CtsB (Cathepsin B1, isoform A), Drosophila melanogaster [Q9VY87]

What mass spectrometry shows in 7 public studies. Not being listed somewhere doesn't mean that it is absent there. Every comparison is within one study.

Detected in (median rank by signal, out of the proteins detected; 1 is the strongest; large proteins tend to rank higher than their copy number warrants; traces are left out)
- prepupa — rank 430 of 6900 (1 study)
- larva — rank 460 of 5100 (2 studies, 420 to 510)
- flight muscle — rank 520 of 2200 (1 study)
- whole body — rank 820 of 4300 (2 studies, 770 to 870)
- testis — rank 1600 of 5700 (1 study)

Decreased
- P. entomophila infection (16 h) vs uninfected, in dissected guts of adult male Drosophila melanogaster: 2.1x (n=5)
- P. entomophila infection (16 h) vs uninfected, in dissected guts of adult female Drosophila melanogaster: 2.1x (n=5)